# Eukaryotic translation initiation factor 3 subunit D (OsJ_26917), Oryza sativa

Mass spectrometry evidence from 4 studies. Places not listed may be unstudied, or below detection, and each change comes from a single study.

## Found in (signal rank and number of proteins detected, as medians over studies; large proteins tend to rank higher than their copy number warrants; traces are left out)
• seed — #630 of 6000 (1 study)
• leaf — #880 of 7800 (3 studies, 660 to 4900)
• cultured cells — #730 of 1900 (1 study)